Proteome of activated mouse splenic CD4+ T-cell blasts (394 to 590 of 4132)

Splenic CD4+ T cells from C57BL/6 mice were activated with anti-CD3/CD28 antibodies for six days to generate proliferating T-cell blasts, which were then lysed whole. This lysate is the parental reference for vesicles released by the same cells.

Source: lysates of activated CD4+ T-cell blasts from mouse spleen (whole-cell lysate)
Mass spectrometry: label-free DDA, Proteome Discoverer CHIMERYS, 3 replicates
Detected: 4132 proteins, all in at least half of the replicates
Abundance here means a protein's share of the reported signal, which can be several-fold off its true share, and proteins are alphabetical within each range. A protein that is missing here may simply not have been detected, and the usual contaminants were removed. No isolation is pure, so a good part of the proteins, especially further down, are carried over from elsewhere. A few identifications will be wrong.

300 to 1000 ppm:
Ablim1 (Actin-binding LIM protein 1) [Q8K4G5]: annotated in: cytoplasm and cytoskeleton; Actbl2 (Beta-actin-like protein 2) [Q8BFZ3]: annotated in: cytoplasm and cytoskeleton; Adh5 (Alcohol dehydrogenase class-3) [P28474]: annotated in: cytoplasm; Anp32e (Acidic leucine-rich nuclear phosphoprotein 32 family member E) [P97822]: annotated in: cytoplasm and nucleus; Ap1b1 (AP-1 complex subunit beta-1) [O35643]: annotated in: cytoplasmic vesicle and clathrin-coated vesicle membrane; Api5 (Apoptosis inhibitor 5) [O35841]: annotated in: nucleus and cytoplasm; Arpc5 (Actin-related protein 2/3 complex subunit 5) [Q9CPW4]: annotated in: cytoplasm and cytoskeleton; Atp2a2 (Sarcoplasmic/endoplasmic reticulum calcium ATPase 2) [O55143]: annotated in: endoplasmic reticulum and sarcoplasmic reticulum membrane; Atp5f1c (ATP synthase F(1) complex subunit gamma, mitochondrial) [Q91VR2]: annotated in: mitochondrion; Atp5pb (ATP synthase peripheral stalk subunit b, mitochondrial) [Q9CQQ7]: annotated in: mitochondrion; Cacybp (Calcyclin-binding protein) [Q9CXW3]: annotated in: nucleus and cytoplasm; Caprin1 (Caprin-1) [Q60865]: annotated in: cytoplasm and cytoplasmic ribonucleoprotein granule; Cdk1 (Cyclin-dependent kinase 1) [P11440]: annotated in: nucleus and cytoplasm.
Cnnm2 (Metal transporter CNNM2) [Q3TWN3]: annotated in: cell membrane; Copb1 (Coatomer subunit beta) [Q9JIF7]: annotated in: cytoplasm and Golgi; Copb2 (Coatomer subunit beta') [O55029]: annotated in: cytoplasm and cytosol; Coro1c (Coronin-1C) [Q9WUM4]: annotated in: cell membrane and cell projection; Csde1 (Cold shock domain-containing protein E1) [Q91W50]: annotated in: cytoplasm and stress granule; Cse1l (Exportin-2) [Q9ERK4]: annotated in: cytoplasm and nucleus; Ddost (Dolichyl-diphosphooligosaccharide--protein glycosyltransferase 48 kDa subunit) [O54734]: annotated in: endoplasmic reticulum; Ddx39b (Spliceosome RNA helicase Ddx39b) [Q9Z1N5]: annotated in: nucleus and cytoplasm; Dkc1 (H/ACA ribonucleoprotein complex subunit DKC1) [Q9ESX5]: annotated in: nucleus and nucleolus; Dock8 (Dedicator of cytokinesis protein 8) [Q8C147]: annotated in: cytoplasm and cell membrane; Dpm1 (Dolichol-phosphate mannosyltransferase subunit 1) [O70152]: annotated in: endoplasmic reticulum; Dut (Deoxyuridine 5'-triphosphate nucleotidohydrolase) [Q9CQ43]: annotated in: nucleus; Eif2s2 (Eukaryotic translation initiation factor 2 subunit 2) [Q99L45]: annotated in: cytoplasm and cytosol.
Eif3d (Eukaryotic translation initiation factor 3 subunit D) [O70194]: annotated in: cytoplasm; Eif3f (Eukaryotic translation initiation factor 3 subunit F) [Q9DCH4]: annotated in: cytoplasm; Etf1 (Eukaryotic peptide chain release factor subunit 1) [Q8BWY3]: annotated in: cytoplasm; Fabp5 (Fatty acid-binding protein 5) [Q05816]: annotated in: cytoplasm and nucleus; Fh (Fumarate hydratase, mitochondrial) [P97807]: annotated in: mitochondrion and cytoplasm; Fmnl1 (Formin-like protein 1) [Q9JL26]: annotated in: cytoplasm and cell membrane; Fubp1 (Far upstream element-binding protein 1) [Q91WJ8]: annotated in: nucleus; Fus (RNA-binding protein FUS) [P56959]: annotated in: nucleus; Gcn1 (Stalled ribosome sensor GCN1) [E9PVA8]: annotated in: cytoplasm; Gmps (GMP synthase [glutamine-hydrolyzing]) [Q3THK7]: annotated in: cytoplasm and cytosol; Gnb2 (Guanine nucleotide-binding protein G(I)/G(S)/G(T) subunit beta-2) [P62880]: annotated in: cytoplasm and perinuclear region; Got1 (Aspartate aminotransferase, cytoplasmic) [P05201]: annotated in: cytoplasm; Gstp1 (Glutathione S-transferase P 1) [P19157]: annotated in: cytoplasm and mitochondrion.
Gusb (Beta-glucuronidase) [P12265]: annotated in: lysosome and endoplasmic reticulum; H2az1 (Histone H2A.Z) [P0C0S6]: annotated in: nucleus and chromosome; Hadha (Trifunctional enzyme subunit alpha, mitochondrial) [Q8BMS1]: annotated in: mitochondrion; Hint1 (Adenosine 5'-monophosphoramidase HINT1) [P70349]: annotated in: cytoplasm and nucleus; Hmgcs1 (Hydroxymethylglutaryl-CoA synthase, cytoplasmic) [Q8JZK9]: annotated in: cytoplasm; Hp1bp3 (Heterochromatin protein 1-binding protein 3) [Q3TEA8]: annotated in: nucleus and chromosome; Hyou1 (Hypoxia up-regulated protein 1) [Q9JKR6]: annotated in: endoplasmic reticulum; Itgal (Integrin alpha-L) [P24063]: annotated in: cell membrane; Lars1 (Leucine--tRNA ligase, cytoplasmic) [Q8BMJ2]: annotated in: cytoplasm; Lig1 (DNA ligase 1) [P37913]: annotated in: nucleus; Lrrc20 (Leucine-rich repeat-containing protein 20) [Q8CI70]; Lrrc59 (Leucine-rich repeat-containing protein 59) [Q922Q8]: annotated in: microsome membrane and endoplasmic reticulum; Mapk1 (Mitogen-activated protein kinase 1) [P63085]: annotated in: cytoplasm and cytoskeleton.
Mapre1 (Microtubule-associated protein RP/EB family member 1) [Q61166]: annotated in: cytoplasm and cytoskeleton; Mars1 (Methionine--tRNA ligase, cytoplasmic) [Q68FL6]: annotated in: cytoplasm and cytosol; Matr3 (Matrin-3) [Q8K310]: annotated in: nucleus; Me2 (NAD-dependent malic enzyme, mitochondrial) [Q99KE1]: annotated in: mitochondrion; Mif (Macrophage migration inhibitory factor) [P34884]: annotated in: secreted and cytoplasm; Mrpl23 (Large ribosomal subunit protein uL23m) [O35972]: annotated in: mitochondrion; Mta2 (Metastasis-associated protein MTA2) [Q9R190]: annotated in: nucleus; Mtmr1 (Phosphatidylinositol-3-phosphate phosphatase MTMR1) [Q9Z2C4]: annotated in: cell membrane and cytoplasm; Mtrex (Exosome RNA helicase MTR4) [Q9CZU3]: annotated in: nucleus and nucleoplasm; Naa15 (N-alpha-acetyltransferase 15, NatA auxiliary subunit) [Q80UM3]: annotated in: cytoplasm and nucleus; Ncapd2 (Condensin complex subunit 1) [Q8K2Z4]: annotated in: nucleus and cytoplasm; Nop2 (28S rRNA (cytosine-C(5))-methyltransferase) [Q922K7]: annotated in: nucleus and nucleolus; Nsun2 (RNA cytosine C(5)-methyltransferase NSUN2) [Q1HFZ0]: annotated in: nucleus and nucleolus.
Pdia6 (Protein disulfide-isomerase A6) [Q922R8]: annotated in: endoplasmic reticulum and cell membrane; Pdxk (Pyridoxal kinase) [Q8K183]: annotated in: cytoplasm and cytosol; Pnp (Purine nucleoside phosphorylase) [P23492]: annotated in: cytoplasm; Ppa1 (Inorganic pyrophosphatase) [Q9D819]: annotated in: cytoplasm; Prdx2 (Peroxiredoxin-2) [Q61171]: annotated in: cytoplasm; Prep (Prolyl endopeptidase) [Q9QUR6]: annotated in: cytoplasm; Prpf19 (Pre-mRNA-processing factor 19) [Q99KP6]: annotated in: nucleus and nucleoplasm; Prpf6 (Pre-mRNA-processing factor 6) [Q91YR7]: annotated in: nucleus and nucleoplasm; Prps1 (Ribose-phosphate pyrophosphokinase 1) [Q9D7G0]; Psma4 (Proteasome subunit alpha type-4) [Q9R1P0]: annotated in: cytoplasm and nucleus; Psmb1 (Proteasome subunit beta type-1) [O09061]: annotated in: cytoplasm and nucleus; Psmb3 (Proteasome subunit beta type-3) [Q9R1P1]: annotated in: cytoplasm and nucleus; Psmb8 (Proteasome subunit beta type-8) [P28063]: annotated in: cytoplasm and nucleus.
Psmc1 (26S proteasome regulatory subunit 4) [P62192]: annotated in: cytoplasm and nucleus; Psmc2 (26S proteasome regulatory subunit 7) [P46471]: annotated in: cytoplasm; Psmc3 (26S proteasome regulatory subunit 6A) [O88685]: annotated in: cytoplasm and nucleus; Psmc5 (26S proteasome regulatory subunit 8) [P62196]: annotated in: cytoplasm and nucleus; Psmc6 (26S proteasome regulatory subunit 10B) [P62334]: annotated in: cytoplasm and nucleus; Psme2 (Proteasome activator complex subunit 2) [P97372]; Ptges3 (Prostaglandin E synthase 3) [Q9R0Q7]: annotated in: cytoplasm; Rab11b (Ras-related protein Rab-11B) [P46638]: annotated in: recycling endosome membrane and cytoplasmic vesicle; Rab7a (Ras-related protein Rab-7a) [P51150]: annotated in: cytoplasmic vesicle and phagosome membrane; Rac1 (Ras-related C3 botulinum toxin substrate 1) [P63001]: annotated in: cell membrane and melanosome; Rangap1 (Ran GTPase-activating protein 1) [P46061]: annotated in: cytoplasm and nucleus; Rap1b (Ras-related protein Rap-1b) [Q99JI6]: annotated in: cell membrane and cytoplasm; Rasal3 (RAS protein activator like-3) [Q8C2K5]: annotated in: cytoplasm and cell cortex.
Rpl32 (Large ribosomal subunit protein eL32) [P62911]: annotated in: cytoplasm; Rpl35 (Large ribosomal subunit protein uL29) [Q6ZWV7]: annotated in: cytoplasm; Rpl36 (Large ribosomal subunit protein eL36) [P47964]: annotated in: cytoplasm and cytosol; Rps15 (Small ribosomal subunit protein uS19) [P62843]: annotated in: cytoplasm; Rps24 (Small ribosomal subunit protein eS24) [P62849]: annotated in: cytoplasm and nucleus; Rps26 (Small ribosomal subunit protein eS26) [P62855]: annotated in: cytoplasm and cytosol; Rrm1 (Ribonucleoside-diphosphate reductase large subunit) [P07742]: annotated in: cytoplasm; Rttn (Rotatin) [Q8R4Y8]: annotated in: cytoplasm and cytoskeleton; Ruvbl1 (RuvB-like 1) [P60122]: annotated in: nucleus and nucleoplasm; Sars1 (Serine--tRNA ligase, cytoplasmic) [P26638]: annotated in: cytoplasm and nucleus; Septin1 (Septin-1) [P42209]: annotated in: cytoplasm and cytoskeleton; Septin11 (Septin-11) [Q8C1B7]: annotated in: cytoplasm and cytoskeleton; Sf1 (Splicing factor 1) [Q64213]: annotated in: nucleus.
Sf3a1 (Splicing factor 3A subunit 1) [Q8K4Z5]: annotated in: nucleus; Sh3kbp1 (SH3 domain-containing kinase-binding protein 1) [Q8R550]: annotated in: cytoplasm and cytoskeleton; Slc25a4 (ADP/ATP translocase 1) [P48962]: annotated in: mitochondrion and membrane; Slc3a2 (Amino acid transporter heavy chain SLC3A2) [P10852]: annotated in: apical cell membrane and cell membrane; Smc1a (Structural maintenance of chromosomes protein 1A) [Q9CU62]: annotated in: nucleus and chromosome; Smc3 (Structural maintenance of chromosomes protein 3) [Q9CW03]: annotated in: nucleus and chromosome; Smchd1 (Structural maintenance of chromosomes flexible hinge domain-containing protein 1) [Q6P5D8]: annotated in: chromosome; Snrpd1 (Small nuclear ribonucleoprotein Sm D1) [P62315]: annotated in: cytoplasm and cytosol; Srsf2 (Serine/arginine-rich splicing factor 2) [Q62093]: annotated in: nucleus and nucleoplasm; Srsf6 (Serine/arginine-rich splicing factor 6) [Q3TWW8]: annotated in: nucleus; Stat1 (Signal transducer and activator of transcription 1) [P42225]: annotated in: cytoplasm and nucleus; Strap (Serine-threonine kinase receptor-associated protein) [Q9Z1Z2]: annotated in: cytoplasm and nucleus; Tapbp (Tapasin) [Q9R233]: annotated in: endoplasmic reticulum.
Tars1 (Threonine--tRNA ligase 1, cytoplasmic) [Q9D0R2]: annotated in: cytoplasm; Tgtp2 (T-cell-specific guanine nucleotide triphosphate-binding protein 2) [Q3T9E4]: annotated in: cytoplasm and endoplasmic reticulum; Tmem185b (Transmembrane protein 185B) [Q8R3R5]: annotated in: membrane; Top1 (DNA topoisomerase 1) [Q04750]: annotated in: nucleus and nucleolus; Tpr (Nucleoprotein TPR) [F6ZDS4]: annotated in: nucleus and nuclear pore complex; Tpt1 (Translationally-controlled tumor protein) [P63028]: annotated in: cytoplasm; Trap1 (Heat shock protein 75 kDa, mitochondrial) [Q9CQN1]: annotated in: mitochondrion; Twf2 (Twinfilin-2) [Q9Z0P5]: annotated in: cytoplasm and cytoskeleton; U2af2 (Splicing factor U2AF 65 kDa subunit) [P26369]: annotated in: nucleus; Uggt1 (UDP-glucose:glycoprotein glucosyltransferase 1) [Q6P5E4]: annotated in: endoplasmic reticulum; Umps (Uridine 5'-monophosphate synthase) [P13439]; Uqcrc2 (Cytochrome b-c1 complex subunit 2, mitochondrial) [Q9DB77]: annotated in: mitochondrion; Ywhaq (14-3-3 protein theta) [P68254]: annotated in: cytoplasm.

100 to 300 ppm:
Acadl (Long-chain specific acyl-CoA dehydrogenase, mitochondrial) [P51174]: annotated in: mitochondrion; Acat1 (Acetyl-CoA acetyltransferase, mitochondrial) [Q8QZT1]: annotated in: mitochondrion; Adsl (Adenylosuccinate lyase) [P54822]; Akap8 (A-kinase anchor protein 8) [Q9DBR0]: annotated in: nucleus and nucleolus; Aldh9a1 (4-trimethylaminobutyraldehyde dehydrogenase) [Q9JLJ2]: annotated in: cytoplasm and cytosol; Alyref (THO complex subunit 4) [O08583]: annotated in: nucleus and cytoplasm; Arcn1 (Coatomer subunit delta) [Q5XJY5]: annotated in: cytoplasm and Golgi; Atp5po (ATP synthase peripheral stalk subunit OSCP, mitochondrial) [Q9DB20]: annotated in: mitochondrion; Atp6v1a (V-type proton ATPase catalytic subunit A) [P50516]: annotated in: cytoplasm and cytosol; Bub3 (Mitotic checkpoint protein BUB3) [Q9WVA3]: annotated in: nucleus and chromosome; Capg (Macrophage-capping protein) [P24452]: annotated in: nucleus and cytoplasm; Cdc37 (Hsp90 co-chaperone Cdc37) [Q61081]: annotated in: cytoplasm; Ckb (Creatine kinase B-type) [Q04447]: annotated in: cytoplasm and cytosol; Copg1 (Coatomer subunit gamma-1) [Q9QZE5]: annotated in: cytoplasm and cytosol; Cox4i1 (Cytochrome c oxidase subunit 4 isoform 1, mitochondrial) [P19783]: annotated in: mitochondrion; Ctr9 (RNA polymerase-associated protein CTR9 homolog) [Q62018]: annotated in: nucleus.
Cyp51a1 (Lanosterol 14-alpha demethylase) [Q8K0C4]: annotated in: endoplasmic reticulum and microsome membrane; Ddx6 (Probable ATP-dependent RNA helicase DDX6) [P54823]: annotated in: cytoplasm and p-body; Dnaja2 (DnaJ homolog subfamily A member 2) [Q9QYJ0]: annotated in: membrane; Dpp3 (Dipeptidyl peptidase 3) [Q99KK7]: annotated in: cytoplasm and cytosol; Eef1b (Elongation factor 1-beta) [O70251]; Eif3h (Eukaryotic translation initiation factor 3 subunit H) [Q91WK2]: annotated in: cytoplasm; Eif3m (Eukaryotic translation initiation factor 3 subunit M) [Q99JX4]: annotated in: cytoplasm; Elmo1 (Engulfment and cell motility protein 1) [Q8BPU7]: annotated in: cytoplasm and cell membrane; Elob (Elongin-B) [P62869]: annotated in: nucleus; Esd (S-formylglutathione hydrolase) [Q9R0P3]: annotated in: cytoplasm and cytoplasmic vesicle; Etfa (Electron transfer flavoprotein subunit alpha, mitochondrial) [Q99LC5]: annotated in: mitochondrion; Exosc4 (Exosome complex component RRP41) [Q921I9]: annotated in: cytoplasm and nucleus; Farsb (Phenylalanine--tRNA ligase beta subunit) [Q9WUA2]: annotated in: cytoplasm; Gspt1 (Eukaryotic peptide chain release factor GTP-binding subunit ERF3A) [Q8R050]; Gtpbp4 (GTP-binding protein 4) [Q99ME9]: annotated in: nucleus and nucleolus; Hars1 (Histidine--tRNA ligase, cytoplasmic) [Q61035]: annotated in: cytoplasm.
Hcls1 (Hematopoietic lineage cell-specific protein) [P49710]: annotated in: mitochondrion; Hk2 (Hexokinase-2) [O08528]: annotated in: mitochondrion and cytoplasm; Igtp (Immunity-related GTPase family M protein 3) [Q9DCE9]: annotated in: endoplasmic reticulum and cytoplasmic vesicle membrane; Immt (MICOS complex subunit Mic60) [Q8CAQ8]: annotated in: mitochondrion; Kif23 (Kinesin-like protein KIF23) [E9Q5G3]: annotated in: nucleus and cytoplasm; Kpna2 (Importin subunit alpha-1) [P52293]: annotated in: cytoplasm and nucleus; Mrpl39 (Large ribosomal subunit protein mL39) [Q9JKF7]: annotated in: mitochondrion; Nampt (Nicotinamide phosphoribosyltransferase) [Q99KQ4]: annotated in: nucleus and cytoplasm; Nudc (Nuclear migration protein nudC) [O35685]: annotated in: cytoplasm and cytoskeleton; Nup210 (Nuclear pore membrane glycoprotein 210) [Q9QY81]: annotated in: nucleus and nuclear pore complex; Parp1 (Poly [ADP-ribose] polymerase 1) [P11103]: annotated in: chromosome and nucleus; Pfas (Phosphoribosylformylglycinamidine synthase) [Q5SUR0]: annotated in: cytoplasm; Ppid (Peptidyl-prolyl cis-trans isomerase D) [Q9CR16]: annotated in: cytoplasm and nucleus; Psma2 (Proteasome subunit alpha type-2) [P49722]: annotated in: cytoplasm and nucleus; Psmb2 (Proteasome subunit beta type-2) [Q9R1P3]: annotated in: cytoplasm and nucleus; Puf60 (Poly(U)-binding-splicing factor PUF60) [Q3UEB3]: annotated in: nucleus.
Rab8a (Ras-related protein Rab-8A) [P55258]: annotated in: cell membrane and Golgi; Ranbp2 (E3 SUMO-protein ligase RanBP2) [Q9ERU9]: annotated in: nucleus and nuclear pore complex; Rhoa (Transforming protein RhoA) [Q9QUI0]: annotated in: cell membrane and cytoplasm; Rpa1 (Replication protein A 70 kDa DNA-binding subunit) [Q8VEE4]: annotated in: nucleus and pml body; Rtcb (RNA-splicing ligase RtcB homolog) [Q99LF4]: annotated in: nucleus and cytoplasm; Sf3b2 (Splicing factor 3B subunit 2) [Q3UJB0]: annotated in: nucleus; Slc25a12 (Electrogenic aspartate/glutamate antiporter SLC25A12, mitochondrial) [Q8BH59]: annotated in: mitochondrion; Snrpa1 (U2 small nuclear ribonucleoprotein A') [P57784]: annotated in: nucleus; Sun2 (SUN domain-containing protein 2) [Q8BJS4]: annotated in: nucleus and endosome membrane; Themis (Protein THEMIS) [Q8BGW0]: annotated in: cytoplasm and nucleus; Tnpo1 (Transportin-1) [Q8BFY9]: annotated in: cytoplasm and nucleus; Tra2b (Transformer-2 protein homolog beta) [P62996]: annotated in: nucleus; Uba2 (SUMO-activating enzyme subunit 2) [Q9Z1F9]: annotated in: cytoplasm and nucleus; Ubtf (Nucleolar transcription factor 1) [P25976]: annotated in: nucleus and nucleolus; Upf1 (Regulator of nonsense transcripts 1) [Q9EPU0]: annotated in: cytoplasm and p-body; Vdac3 (Non-selective voltage-gated ion channel VDAC3) [Q60931]: annotated in: mitochondrion and membrane.
Vps35 (Vacuolar protein sorting-associated protein 35) [Q9EQH3]: annotated in: cytoplasm and membrane; Xrn2 (5'-3' exoribonuclease 2) [Q9DBR1]: annotated in: nucleus and nucleolus; Ywhag (14-3-3 protein gamma) [P61982]: annotated in: cytoplasm and cytosol.